Caenorhabditis elegans lin-33 (Ras-associating domain-containing protein)

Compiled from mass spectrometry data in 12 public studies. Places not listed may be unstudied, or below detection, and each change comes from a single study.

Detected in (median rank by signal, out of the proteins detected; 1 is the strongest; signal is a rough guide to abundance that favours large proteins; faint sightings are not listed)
* whole organism | no. 2000 of 4500 (2 studies, 1600 to 2400)
* whole animal | no. 2600 of 5200 (2 studies, 2000 to 3200)
* young adult | no. 2800 of 5200 (2 studies, 2200 to 3400)
* whole body | no. 3300 of 5100 (3 studies, 2400 to 3400)

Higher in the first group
* day 6 vs day 0, wild type, in insoluble protein aggregates from Caenorhabditis elegans: 5.7x (n=3)
* day 15 vs day 1 of adulthood, wild type, in whole adult C. elegans worms: 1.7x (n=4)
* adult day 12 vs adult day 2, both control RNAi, in whole adult Caenorhabditis elegans worms fed E. coli HT115: 2.7x (n=5)

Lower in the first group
* added Sip1 vs no added chaperone, in insoluble fraction of lysate from non-synchronized hsp-17 deletion Caenorhabditis elegans heated at 37 °C: 2x (n=4)